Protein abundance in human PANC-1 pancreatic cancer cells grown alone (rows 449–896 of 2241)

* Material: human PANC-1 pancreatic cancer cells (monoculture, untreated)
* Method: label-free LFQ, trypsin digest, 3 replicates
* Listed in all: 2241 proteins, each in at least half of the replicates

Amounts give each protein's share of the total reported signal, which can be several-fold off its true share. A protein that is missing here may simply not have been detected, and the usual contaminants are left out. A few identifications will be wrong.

449. NARS1 Asparagine--tRNA ligase, cytoplasmic  440 ppm
450. TXLNA Alpha-taxilin  440 ppm
451. ARCN1 Coatomer subunit delta  440 ppm
452. CDC37 Hsp90 co-chaperone Cdc37  440 ppm
453. EIF2S1 Eukaryotic translation initiation factor 2 subunit 1  440 ppm
454. LAP3 Cytosol aminopeptidase  440 ppm
455. GLUD1/GLUD2 Glutamate dehydrogenase 1, mitochondrial  430 ppm
456. AIMP2 Aminoacyl tRNA synthase complex-interacting multifunctional protein 2  430 ppm
457. NPEPPS Puromycin-sensitive aminopeptidase  430 ppm
458. ARPC3 Actin-related protein 2/3 complex subunit 3  430 ppm
459. CAPRIN1 Caprin-1  430 ppm
460. RPS19 Small ribosomal subunit protein eS19  430 ppm
461. APRT Adenine phosphoribosyltransferase  430 ppm
462. EIF3G Eukaryotic translation initiation factor 3 subunit G  430 ppm
463. MARCKSL1 MARCKS-related protein  430 ppm
464. SPTBN1 Spectrin beta chain, non-erythrocytic 1  430 ppm
465. RARS1 Arginine--tRNA ligase, cytoplasmic  430 ppm
466. PPP2R1A Serine/threonine-protein phosphatase 2A 65 kDa regulatory subunit A alpha isoform  420 ppm
467. MVP Major vault protein  420 ppm
468. GOT2 Aspartate aminotransferase, mitochondrial  420 ppm
469. CYCS Cytochrome c  420 ppm
470. PSMC2 26S proteasome regulatory subunit 7  420 ppm
471. UBL5 Ubiquitin-like protein 5  420 ppm
472. SNRPG/SNRPGP15 Small nuclear ribonucleoprotein G  420 ppm
473. RPS3A Small ribosomal subunit protein eS1  420 ppm
474. RPL19 Large ribosomal subunit protein eL19  420 ppm
475. RPL22 Large ribosomal subunit protein eL22  420 ppm
476. CAND1 Cullin-associated NEDD8-dissociated protein 1  420 ppm
477. ARPC4 Actin-related protein 2/3 complex subunit 4  420 ppm
478. PARP1 Poly [ADP-ribose] polymerase 1  420 ppm
479. SQSTM1 Sequestosome-1  420 ppm
480. ESD S-formylglutathione hydrolase  410 ppm
481. PSMC5 26S proteasome regulatory subunit 8  410 ppm
482. CNPY2 Protein canopy homolog 2  410 ppm
483. LSM12 Protein LSM12  410 ppm
484. AKAP12 A-kinase anchor protein 12  410 ppm
485. UBE2I SUMO-conjugating enzyme UBC9  410 ppm
486. VARS1 Valine--tRNA ligase  410 ppm
487. CAST Calpastatin  410 ppm
488. TCEA1 Transcription elongation factor A protein 1  410 ppm
489. ANXA11 Annexin A11  410 ppm
490. EIF4A3 Eukaryotic initiation factor 4A-III  410 ppm
491. KIF5B Kinesin-1 heavy chain  400 ppm
492. KPNA2 Importin subunit alpha-1  400 ppm
493. ABCF1 ATP-binding cassette sub-family F member 1  400 ppm
494. UBE2M NEDD8-conjugating enzyme Ubc12  400 ppm
495. PCNP PEST proteolytic signal-containing nuclear protein  400 ppm
496. PSMA3 Proteasome subunit alpha type-3  400 ppm
497. USP14 Ubiquitin carboxyl-terminal hydrolase 14  400 ppm
498. CLINT1 Clathrin interactor 1  400 ppm
499. RBBP7 Histone-binding protein RBBP7  400 ppm
500. TAX1BP3 Tax1-binding protein 3  400 ppm
501. SBDS Ribosome maturation protein SBDS  400 ppm
502. EIF4G2 Eukaryotic translation initiation factor 4 gamma 2  390 ppm
503. PSMD2 26S proteasome non-ATPase regulatory subunit 2  390 ppm
504. PRKDC DNA-dependent protein kinase catalytic subunit  390 ppm
505. MCTS1/MCTS2 Malignant T-cell-amplified sequence 1  390 ppm
506. HEXA Beta-hexosaminidase subunit alpha  380 ppm
507. CAPG Macrophage-capping protein  380 ppm
508. GCN1 Stalled ribosome sensor GCN1  380 ppm
509. SPTAN1 Spectrin alpha chain, non-erythrocytic 1  380 ppm
510. PSMD4 26S proteasome non-ATPase regulatory subunit 4  380 ppm
511. RPS6 Small ribosomal subunit protein eS6  380 ppm
512. CAPZA2 F-actin-capping protein subunit alpha-2  380 ppm
513. CCNB1 G2/mitotic-specific cyclin-B1  380 ppm
514. FKBP2 Peptidyl-prolyl cis-trans isomerase FKBP2  380 ppm
515. ACP1 Low molecular weight phosphotyrosine protein phosphatase  380 ppm
516. EIF3K Eukaryotic translation initiation factor 3 subunit K  370 ppm
517. SERPINB6 Serpin B6  370 ppm
518. FEN1 Flap endonuclease 1  370 ppm
519. PDE5A cGMP-specific 3',5'-cyclic phosphodiesterase  370 ppm
520. RPS26/RPS26P11 Small ribosomal subunit protein eS26  370 ppm
521. RDX Radixin  370 ppm
522. DCTPP1 dCTP pyrophosphatase 1  370 ppm
523. IDH2 Isocitrate dehydrogenase [NADP], mitochondrial  370 ppm
524. ATP5IF1 ATPase inhibitor, mitochondrial  370 ppm
525. AARS1 Alanine--tRNA ligase, cytoplasmic  370 ppm
526. SNRPD1 Small nuclear ribonucleoprotein Sm D1  370 ppm
527. SWAP70 Switch-associated protein 70  370 ppm
528. CMPK1 UMP-CMP kinase  370 ppm
529. LUC7L2 Putative RNA-binding protein Luc7-like 2  370 ppm
530. DNAJC8 DnaJ homolog subfamily C member 8  370 ppm
531. PABPC1 Polyadenylate-binding protein 1  370 ppm
532. SERPINH1 Serpin H1  370 ppm
533. RANGAP1 Ran GTPase-activating protein 1  370 ppm
534. RPS11 Small ribosomal subunit protein uS17  360 ppm
535. EIF1/EIF1B Eukaryotic translation initiation factor 1  360 ppm
536. DAZAP1 DAZ-associated protein 1  360 ppm
537. PITPNB Phosphatidylinositol transfer protein beta isoform  360 ppm
538. DCTN2 Dynactin subunit 2  360 ppm
539. ZNRD2 Protein ZNRD2  360 ppm
540. DYNLRB1 Dynein light chain roadblock-type 1  360 ppm
541. SRP14 Signal recognition particle 14 kDa protein  360 ppm
542. AP2A1 AP-2 complex subunit alpha-1  360 ppm
543. EIF5B Eukaryotic translation initiation factor 5B  360 ppm
544. HNRNPDL Heterogeneous nuclear ribonucleoprotein D-like  360 ppm
545. BCAP31 B-cell receptor-associated protein 31  360 ppm
546. PDCD6IP Programmed cell death 6-interacting protein  360 ppm
547. SUCLG1 Succinate--CoA ligase [ADP/GDP-forming] subunit alpha, mitochondrial  360 ppm
548. TIMM13 Mitochondrial import inner membrane translocase subunit Tim13  360 ppm
549. U2AF1 Splicing factor U2AF 35 kDa subunit  350 ppm
550. BLVRA Biliverdin reductase A  350 ppm
551. SF3A3 Splicing factor 3A subunit 3  350 ppm
552. RPA3 Replication protein A 14 kDa subunit  350 ppm
553. PLOD2 Procollagen-lysine,2-oxoglutarate 5-dioxygenase 2  350 ppm
554. TGM2 Protein-glutamine gamma-glutamyltransferase 2  350 ppm
555. HNRNPA0 Heterogeneous nuclear ribonucleoprotein A0  350 ppm
556. MYH10 Myosin-10  350 ppm
557. FKBP3 Peptidyl-prolyl cis-trans isomerase FKBP3  350 ppm
558. DDX1 ATP-dependent RNA helicase DDX1  350 ppm
559. PEA15 Astrocytic phosphoprotein PEA-15  340 ppm
560. PSMD11 26S proteasome non-ATPase regulatory subunit 11  340 ppm
561. C1QBP Complement component 1 Q subcomponent-binding protein, mitochondrial  340 ppm
562. TNS3 Tensin-3  340 ppm
563. PSAT1 Phosphoserine aminotransferase  340 ppm
564. PSMC6 26S proteasome regulatory subunit 10B  340 ppm
565. TUBB2A/TUBB2B Tubulin beta-2A chain  340 ppm
566. TFG Protein TFG  340 ppm
567. ACOT7 Cytosolic acyl coenzyme A thioester hydrolase  340 ppm
568. PLEC Plectin  340 ppm
569. AP2B1 AP-2 complex subunit beta  340 ppm
570. EIF3F Eukaryotic translation initiation factor 3 subunit F  330 ppm
571. RPS15 Small ribosomal subunit protein uS19  330 ppm
572. CCDC6 Coiled-coil domain-containing protein 6  330 ppm
573. RPL4 Large ribosomal subunit protein uL4  330 ppm
574. IMPA1 Inositol monophosphatase 1  330 ppm
575. UGP2 UTP--glucose-1-phosphate uridylyltransferase  330 ppm
576. PSMD6 26S proteasome non-ATPase regulatory subunit 6  330 ppm
577. SGTA Small glutamine-rich tetratricopeptide repeat-containing protein alpha  330 ppm
578. DNAJA1 DnaJ homolog subfamily A member 1  330 ppm
579. ARL3 ADP-ribosylation factor-like protein 3  330 ppm
580. MESD LRP chaperone MESD  330 ppm
581. TES Testin  330 ppm
582. NSUN2 RNA cytosine C(5)-methyltransferase NSUN2  330 ppm
583. METAP2 Methionine aminopeptidase 2  320 ppm
584. HMGN1 Non-histone chromosomal protein HMG-14  320 ppm
585. ACADM Medium-chain specific acyl-CoA dehydrogenase, mitochondrial  320 ppm
586. SNRNP70 U1 small nuclear ribonucleoprotein 70 kDa  320 ppm
587. VAT1 Synaptic vesicle membrane protein VAT-1 homolog  320 ppm
588. UFC1 Ubiquitin-fold modifier-conjugating enzyme 1  320 ppm
589. DDX17 Probable ATP-dependent RNA helicase DDX17  320 ppm
590. PAFAH1B2 Platelet-activating factor acetylhydrolase IB subunit alpha2  320 ppm
591. MATR3 Matrin-3  320 ppm
592. PIN1 Peptidyl-prolyl cis-trans isomerase NIMA-interacting 1  320 ppm
593. EDF1 Endothelial differentiation-related factor 1  310 ppm
594. DNPEP Aspartyl aminopeptidase  310 ppm
595. ARPC2 Actin-related protein 2/3 complex subunit 2  310 ppm
596. ETFB Electron transfer flavoprotein subunit beta  310 ppm
597. NIT2 Omega-amidase NIT2  310 ppm
598. MANF Mesencephalic astrocyte-derived neurotrophic factor  310 ppm
599. ACO2 Aconitate hydratase, mitochondrial  310 ppm
600. RPL23 Large ribosomal subunit protein uL14  310 ppm
601. HYPK Huntingtin-interacting protein K  310 ppm
602. DTYMK Thymidylate kinase  310 ppm
603. TMA7 Translation machinery-associated protein 7  310 ppm
604. MAT2B Methionine adenosyltransferase 2 subunit beta  310 ppm
605. STRAP Serine-threonine kinase receptor-associated protein  310 ppm
606. LRRC47 Leucine-rich repeat-containing protein 47  310 ppm
607. MCM3 DNA replication licensing factor MCM3  310 ppm
608. DPP3 Dipeptidyl peptidase 3  310 ppm
609. HARS1 Histidine--tRNA ligase, cytoplasmic  310 ppm
610. PRDX4 Peroxiredoxin-4  310 ppm
611. RPS17 Small ribosomal subunit protein eS17  310 ppm
612. HDGF Hepatoma-derived growth factor  310 ppm
613. SMARCC2 SWI/SNF complex subunit SMARCC2  300 ppm
614. SF3A2 Splicing factor 3A subunit 2  300 ppm
615. FXR1 RNA-binding protein FXR1  300 ppm
616. SHTN1 Shootin-1  300 ppm
617. RPS23 Small ribosomal subunit protein uS12  300 ppm
618. SUMO1 Small ubiquitin-related modifier 1  300 ppm
619. PCBD1 Pterin-4-alpha-carbinolamine dehydratase  300 ppm
620. IPO5 Importin-5  300 ppm
621. PURB Transcriptional regulator protein Pur-beta  300 ppm
622. SNRPE Small nuclear ribonucleoprotein E  300 ppm, found in 2 of 3
623. ILF3 Interleukin enhancer-binding factor 3  300 ppm
624. EPB41L2 Band 4.1-like protein 2  300 ppm
625. XPO1 Exportin-1  300 ppm
626. DARS1 Aspartate--tRNA ligase, cytoplasmic  300 ppm
627. ATXN2L Ataxin-2-like protein  300 ppm
628. PDXK Pyridoxal kinase  300 ppm
629. SARNP SAP domain-containing ribonucleoprotein  300 ppm
630. SF3A1 Splicing factor 3A subunit 1  300 ppm
631. EIF4E Eukaryotic translation initiation factor 4E  300 ppm
632. RANBP2 E3 SUMO-protein ligase RanBP2  300 ppm
633. RTCB RNA-splicing ligase RtcB homolog  300 ppm
634. OTUB1 Ubiquitin thioesterase OTUB1  300 ppm
635. G3BP2 Ras GTPase-activating protein-binding protein 2  290 ppm
636. RPS10 Small ribosomal subunit protein eS10  290 ppm
637. PFDN1 Prefoldin subunit 1  290 ppm
638. PPA2 Inorganic pyrophosphatase 2, mitochondrial  290 ppm
639. CES1 Liver carboxylesterase 1  290 ppm
640. BZW2 eIF5-mimic protein 1  290 ppm
641. ERP29 Endoplasmic reticulum resident protein 29  290 ppm
642. SNX12 Sorting nexin-12  290 ppm
643. MAP1B Microtubule-associated protein 1B  290 ppm
644. NEDD8 Ubiquitin-like protein NEDD8  290 ppm
645. EIF1AX/EIF1AY Eukaryotic translation initiation factor 1A, X-chromosomal  290 ppm
646. BZW1 eIF5-mimic protein 2  290 ppm
647. RPS9 Small ribosomal subunit protein uS4  290 ppm
648. PTGR1 Prostaglandin reductase 1  290 ppm
649. RPS25 Small ribosomal subunit protein eS25  280 ppm
650. RPS2 Small ribosomal subunit protein uS5  280 ppm
651. SUGT1 Protein SGT1 homolog  280 ppm
652. EIF6 Eukaryotic translation initiation factor 6  280 ppm
653. RAD50 DNA repair protein RAD50  280 ppm
654. RPS21 Small ribosomal subunit protein eS21  280 ppm
655. SPAG9 C-Jun-amino-terminal kinase-interacting protein 4  280 ppm
656. RRM2 Ribonucleoside-diphosphate reductase subunit M2  280 ppm
657. H2BC21 Histone H2B type 2-E  280 ppm
658. B2M Beta-2-microglobulin  280 ppm
659. MBNL1 Muscleblind-like protein 1  280 ppm
660. DPY30 Protein dpy-30 homolog  280 ppm
661. TRMT112 Multifunctional methyltransferase subunit TRM112-like protein  280 ppm
662. PPIF Peptidyl-prolyl cis-trans isomerase F, mitochondrial  280 ppm
663. ANXA6 Annexin A6  270 ppm
664. PSMD10 26S proteasome non-ATPase regulatory subunit 10  270 ppm
665. PPP2CA Serine/threonine-protein phosphatase 2A catalytic subunit alpha isoform  270 ppm
666. ECI1 Enoyl-CoA delta isomerase 1, mitochondrial  270 ppm
667. RPS7 Small ribosomal subunit protein eS7  270 ppm
668. DNAJC9 DnaJ homolog subfamily C member 9  270 ppm
669. S100A16 Protein S100-A16  270 ppm
670. PPM1G Protein phosphatase 1G  270 ppm
671. DYNC1I2 Cytoplasmic dynein 1 intermediate chain 2  270 ppm
672. CUTA Protein CutA  270 ppm
673. AGR2 Anterior gradient protein 2 homolog  270 ppm
674. TRIM25 E3 ubiquitin/ISG15 ligase TRIM25  270 ppm
675. EIF3M Eukaryotic translation initiation factor 3 subunit M  270 ppm
676. RPSA Small ribosomal subunit protein uS2  260 ppm
677. RPS27 Small ribosomal subunit protein eS27  260 ppm
678. API5 Apoptosis inhibitor 5  260 ppm
679. PGP Glycerol-3-phosphate phosphatase  260 ppm
680. YAP1 Transcriptional coactivator YAP1  260 ppm
681. CPNE3 Copine-3  260 ppm
682. TARDBP TAR DNA-binding protein 43  260 ppm
683. CUL1 Cullin-1  260 ppm
684. CIAPIN1 Anamorsin  260 ppm
685. PIN4 Peptidyl-prolyl cis-trans isomerase NIMA-interacting 4  260 ppm
686. RPS20 Small ribosomal subunit protein uS10  260 ppm
687. LARS1 Leucine--tRNA ligase, cytoplasmic  260 ppm
688. STK10 Serine/threonine-protein kinase 10  260 ppm
689. UBE2N/UBE2NL Ubiquitin-conjugating enzyme E2 N  260 ppm
690. TRNT1 CCA tRNA nucleotidyltransferase 1, mitochondrial  260 ppm
691. HADH Hydroxyacyl-coenzyme A dehydrogenase, mitochondrial  260 ppm
692. MCM4 DNA replication licensing factor MCM4  260 ppm
693. RAB1B Ras-related protein Rab-1B  260 ppm
694. CKS1B Cyclin-dependent kinases regulatory subunit 1  260 ppm
695. PPIH Peptidyl-prolyl cis-trans isomerase H  260 ppm
696. COPA Coatomer subunit alpha  260 ppm
697. UBQLN1 Ubiquilin-1  260 ppm
698. RPS13 Small ribosomal subunit protein uS15  260 ppm
699. AKT2 RAC-beta serine/threonine-protein kinase  260 ppm
700. BAIAP2 BAR/IMD domain-containing adapter protein 2  260 ppm
701. TAF15 TATA-binding protein-associated factor 2N  250 ppm
702. NAMPT Nicotinamide phosphoribosyltransferase  250 ppm
703. CHMP4B Charged multivesicular body protein 4b  250 ppm
704. MCM6 DNA replication licensing factor MCM6  250 ppm
705. NAA15 N-alpha-acetyltransferase 15, NatA auxiliary subunit  250 ppm
706. RPL38 Large ribosomal subunit protein eL38  250 ppm
707. SHMT2 Serine hydroxymethyltransferase, mitochondrial  250 ppm
708. EFHD2 EF-hand domain-containing protein D2  250 ppm
709. FARSA Phenylalanine--tRNA ligase alpha subunit  250 ppm
710. PAFAH1B3 Platelet-activating factor acetylhydrolase IB subunit alpha1  250 ppm
711. SNX3 Sorting nexin-3  250 ppm
712. CPSF6 Cleavage and polyadenylation specificity factor subunit 6  250 ppm
713. USP5 Ubiquitin carboxyl-terminal hydrolase 5  250 ppm
714. CKAP5 Cytoskeleton-associated protein 5  250 ppm
715. TTC9C Tetratricopeptide repeat protein 9C  250 ppm
716. FDPS Farnesyl pyrophosphate synthase  250 ppm
717. SF3B2 Splicing factor 3B subunit 2  250 ppm
718. TMOD3 Tropomodulin-3  250 ppm
719. ALDH1A3 Retinaldehyde dehydrogenase 3  250 ppm
720. ADSS2 Adenylosuccinate synthetase isozyme 2  250 ppm
721. ANP32E Acidic leucine-rich nuclear phosphoprotein 32 family member E  250 ppm
722. WARS1 Tryptophan--tRNA ligase, cytoplasmic  250 ppm
723. ETF1 Eukaryotic peptide chain release factor subunit 1  250 ppm
724. DIAPH1 Protein diaphanous homolog 1  250 ppm
725. SUCLG2 Succinate--CoA ligase [GDP-forming] subunit beta, mitochondrial  250 ppm
726. ABCE1 ATP-binding cassette sub-family E member 1  250 ppm
727. QARS1 Glutamine--tRNA ligase  250 ppm
728. ACAA2 3-ketoacyl-CoA thiolase, mitochondrial  250 ppm
729. EHD4 EH domain-containing protein 4  250 ppm
730. PAK4 Serine/threonine-protein kinase PAK 4  250 ppm
731. TUBB6 Tubulin beta-6 chain  250 ppm
732. COPG1 Coatomer subunit gamma-1  250 ppm
733. SMAP Small acidic protein  250 ppm
734. SERF2 Small EDRK-rich factor 2  250 ppm
735. PARVA Alpha-parvin  240 ppm
736. PMM2 Phosphomannomutase 2  240 ppm
737. ANP32B Acidic leucine-rich nuclear phosphoprotein 32 family member B  240 ppm
738. MARS1 Methionine--tRNA ligase, cytoplasmic  240 ppm
739. NUDT21 Cleavage and polyadenylation specificity factor subunit 5  240 ppm
740. COPB2 Coatomer subunit beta'  240 ppm
741. SH3BGRL Adapter SH3BGRL  240 ppm
742. ZC3HAV1 Zinc finger CCCH-type antiviral protein 1  240 ppm
743. PRKAR1A cAMP-dependent protein kinase type I-alpha regulatory subunit  240 ppm
744. RRBP1 Ribosome-binding protein 1  240 ppm
745. RBM14 RNA-binding protein 14  240 ppm
746. LIG1 DNA ligase 1  240 ppm
747. AKR1A1 Aldo-keto reductase family 1 member A1  240 ppm
748. NUDT5 ADP-sugar pyrophosphatase  240 ppm
749. TIMM8A Mitochondrial import inner membrane translocase subunit Tim8 A  240 ppm
750. ACOT13 Acyl-coenzyme A thioesterase 13  240 ppm
751. LSM3 U6 snRNA-associated Sm-like protein LSm3  240 ppm
752. SH3GLB1 Endophilin-B1  240 ppm
753. RPS4X Small ribosomal subunit protein eS4, X isoform  240 ppm
754. DBI Acyl-CoA-binding protein  240 ppm
755. MAP2K1 Dual specificity mitogen-activated protein kinase kinase 1  240 ppm
756. RPS14 Small ribosomal subunit protein uS11  240 ppm
757. ABHD14B Putative protein-lysine deacylase ABHD14B  240 ppm
758. PSMD7 26S proteasome non-ATPase regulatory subunit 7  240 ppm
759. CRYZ Quinone oxidoreductase  230 ppm
760. GLS Glutaminase kidney isoform, mitochondrial  230 ppm
761. KARS1 Lysine--tRNA ligase  230 ppm
762. CAPN2 Calpain-2 catalytic subunit  230 ppm
763. RAB7A Ras-related protein Rab-7a  230 ppm
764. IGF2BP3 Insulin-like growth factor 2 mRNA-binding protein 3  230 ppm
765. PYCR1 Pyrroline-5-carboxylate reductase 1, mitochondrial  230 ppm
766. PNPT1 Polyribonucleotide nucleotidyltransferase 1, mitochondrial  230 ppm
767. ADK Adenosine kinase  230 ppm
768. GFPT1 Glutamine--fructose-6-phosphate aminotransferase [isomerizing] 1  230 ppm
769. VTA1 Vacuolar protein sorting-associated protein VTA1 homolog  230 ppm
770. CYRIB CYFIP-related Rac1 interactor B  230 ppm
771. PSMB6 Proteasome subunit beta type-6  230 ppm
772. CROCC Rootletin  230 ppm, found in 2 of 3
773. NOLC1 Nucleolar and coiled-body phosphoprotein 1  230 ppm
774. CHMP5 Charged multivesicular body protein 5  230 ppm
775. HNRNPR Heterogeneous nuclear ribonucleoprotein R  230 ppm
776. LPP Lipoma-preferred partner  230 ppm
777. LTA4H Leukotriene A-4 hydrolase  230 ppm
778. ANXA7 Annexin A7  230 ppm
779. H2AZ2/H2AZ1 Histone H2A.V  230 ppm
780. REXO2 Oligoribonuclease, mitochondrial  230 ppm
781. NUCKS1 Nuclear ubiquitous casein and cyclin-dependent kinase substrate 1  230 ppm
782. SEC13 Protein SEC13 homolog  230 ppm
783. ARHGEF12 Rho guanine nucleotide exchange factor 12  230 ppm, found in 2 of 3
784. RPS5 Small ribosomal subunit protein uS7  230 ppm
785. RCC1 Regulator of chromosome condensation  230 ppm
786. METAP1 Methionine aminopeptidase 1  230 ppm
787. PHF6 PHD finger protein 6  230 ppm
788. STAT1 Signal transducer and activator of transcription 1-alpha/beta  230 ppm
789. CSDE1 Cold shock domain-containing protein E1  230 ppm
790. RPLP1 Large ribosomal subunit protein P1  220 ppm
791. RPLP0/RPLP0P6 Large ribosomal subunit protein uL10  220 ppm
792. FAM136A Protein FAM136A  220 ppm
793. MTHFD2 Bifunctional methylenetetrahydrofolate dehydrogenase/cyclohydrolase, mitochondrial  220 ppm
794. TPR Nucleoprotein TPR  220 ppm
795. RAB1A Ras-related protein Rab-1A  220 ppm
796. PPME1 Protein phosphatase methylesterase 1  220 ppm
797. ANLN Anillin  220 ppm
798. SRRT Serrate RNA effector molecule homolog  220 ppm
799. RHPN2 Rhophilin-2  220 ppm
800. UBE2V2 Ubiquitin-conjugating enzyme E2 variant 2  220 ppm
801. HDLBP Vigilin  220 ppm
802. SNRPF Small nuclear ribonucleoprotein F  220 ppm
803. DCTN1 Dynactin subunit 1  220 ppm
804. MIX23 Protein MIX23  220 ppm
805. UBXN1 UBX domain-containing protein 1  220 ppm
806. RTRAF RNA transcription, translation and transport factor protein  220 ppm
807. RBM8A RNA-binding protein 8A  220 ppm
808. RPE Ribulose-phosphate 3-epimerase  220 ppm
809. SCP2 Sterol carrier protein 2  220 ppm
810. FN3KRP Ketosamine-3-kinase  220 ppm
811. PSMD12 26S proteasome non-ATPase regulatory subunit 12  210 ppm
812. PDCD10 Programmed cell death protein 10  210 ppm
813. SEC31A Protein transport protein Sec31A  210 ppm
814. HNRNPUL1 Heterogeneous nuclear ribonucleoprotein U-like protein 1  210 ppm
815. TMPO Lamina-associated polypeptide 2, isoform alpha  210 ppm
816. CAT Catalase  210 ppm
817. HTATSF1 17S U2 SnRNP complex component HTATSF1  210 ppm
818. IGBP1 Immunoglobulin-binding protein 1  210 ppm
819. BCCIP BRCA2 and CDKN1A-interacting protein  210 ppm
820. CHCHD2/CHCHD2P9 Coiled-coil-helix-coiled-coil-helix domain-containing protein 2  210 ppm
821. SUPT4H1 Transcription elongation factor SPT4  210 ppm
822. RAP1B/RAP1BL/RAP1A Ras-related protein Rap-1b  210 ppm
823. CLIP1 CAP-Gly domain-containing linker protein 1  210 ppm
824. SNX2 Sorting nexin-2  210 ppm
825. PRDX2 Peroxiredoxin-2  210 ppm
826. DDX21 Nucleolar RNA helicase 2  210 ppm
827. RPL24 Large ribosomal subunit protein eL24  210 ppm
828. DDX6 Probable ATP-dependent RNA helicase DDX6  210 ppm
829. POLR2E DNA-directed RNA polymerases I, II, and III subunit RPABC1  210 ppm
830. HMGN3 High mobility group nucleosome-binding domain-containing protein 3  210 ppm
831. ITPA Inosine triphosphate pyrophosphatase  210 ppm
832. PHF5A PHD finger-like domain-containing protein 5A  210 ppm
833. TWF2 Twinfilin-2  210 ppm
834. RPS28 Small ribosomal subunit protein eS28  210 ppm
835. PHGDH D-3-phosphoglycerate dehydrogenase  210 ppm
836. UBAP2L Ubiquitin-associated protein 2-like  210 ppm
837. CAPNS1 Calpain small subunit 1  210 ppm
838. DDAH2 Putative hydrolase DDAH2  210 ppm
839. VASP Vasodilator-stimulated phosphoprotein  210 ppm
840. SNX6 Sorting nexin-6  210 ppm
841. AKR7A2 Aflatoxin B1 aldehyde reductase member 2  210 ppm
842. SEPTIN10 Septin-10  210 ppm
843. SF3B3 Splicing factor 3B subunit 3  210 ppm
844. ROCK2 Rho-associated protein kinase 2  210 ppm
845. SUPT5H Transcription elongation factor SPT5  210 ppm
846. KIF27 Kinesin-like protein KIF27  210 ppm, found in 2 of 3
847. EML4 Echinoderm microtubule-associated protein-like 4  200 ppm
848. NANS N-acetylneuraminate-9-phosphate synthase  200 ppm
849. NSF Vesicle-fusing ATPase  200 ppm
850. SMC1A Structural maintenance of chromosomes protein 1A  200 ppm
851. HGS Hepatocyte growth factor-regulated tyrosine kinase substrate  200 ppm
852. DHX9 ATP-dependent RNA helicase A  200 ppm
853. TCOF1 Treacle protein  200 ppm
854. NPLOC4 Nuclear protein localization protein 4 homolog  200 ppm
855. CZIB CXXC motif containing zinc binding protein  200 ppm
856. PACSIN2 Protein kinase C and casein kinase substrate in neurons protein 2  200 ppm
857. CKS2 Cyclin-dependent kinases regulatory subunit 2  200 ppm
858. AK1 Adenylate kinase isoenzyme 1  200 ppm
859. P4HA1 Prolyl 4-hydroxylase subunit alpha-1  200 ppm
860. PTRHD1 Putative peptidyl-tRNA hydrolase PTRHD1  200 ppm
861. AAMDC Mth938 domain-containing protein  200 ppm
862. SERPINB1 Leukocyte elastase inhibitor  200 ppm
863. EIF2A Eukaryotic translation initiation factor 2A  200 ppm
864. PPP1R12A Protein phosphatase 1 regulatory subunit 12A  200 ppm
865. PRPF19 Pre-mRNA-processing factor 19  200 ppm
866. MRE11 Double-strand break repair protein MRE11  200 ppm
867. POFUT1 GDP-fucose protein O-fucosyltransferase 1  200 ppm
868. QKI KH domain-containing RNA-binding protein QKI  200 ppm
869. CELF1 CUGBP Elav-like family member 1  200 ppm
870. PDLIM7 PDZ and LIM domain protein 7  200 ppm
871. GNS N-acetylglucosamine-6-sulfatase  200 ppm
872. PPT1 Palmitoyl-protein thioesterase 1  200 ppm
873. OAT Ornithine aminotransferase, mitochondrial  200 ppm
874. BLVRB Flavin reductase (NADPH)  200 ppm
875. RPS16 Small ribosomal subunit protein uS9  190 ppm
876. UBE2Z Ubiquitin-conjugating enzyme E2 Z  190 ppm
877. BAIAP2L1 BAR/IMD domain-containing adapter protein 2-like 1  190 ppm
878. PLS1 Plastin-1  190 ppm
879. ADA Adenosine deaminase  190 ppm
880. RPL30 Large ribosomal subunit protein eL30  190 ppm
881. PRMT5 Protein arginine N-methyltransferase 5  190 ppm
882. CHMP2A Charged multivesicular body protein 2a  190 ppm
883. PGM3 Phosphoacetylglucosamine mutase  190 ppm
884. ZC3H15 Zinc finger CCCH domain-containing protein 15  190 ppm
885. GRB2 Growth factor receptor-bound protein 2  190 ppm
886. GGCT Gamma-glutamylcyclotransferase  190 ppm
887. IDH3A Isocitrate dehydrogenase [NAD] subunit alpha, mitochondrial  190 ppm
888. SH3GL1 Endophilin-A2  190 ppm
889. DLAT Dihydrolipoyllysine-residue acetyltransferase component of pyruvate dehydrogenase complex, mitochondrial  190 ppm
890. SORD Sorbitol dehydrogenase  190 ppm
891. DFFA DNA fragmentation factor subunit alpha  190 ppm
892. DHX15 ATP-dependent RNA helicase DHX15  190 ppm
893. TOMM34 Mitochondrial import receptor subunit TOM34  190 ppm
894. PRKCA Protein kinase C alpha type  190 ppm
895. AIP AH receptor-interacting protein  190 ppm
896. CBR1 Carbonyl reductase [NADPH] 1  190 ppm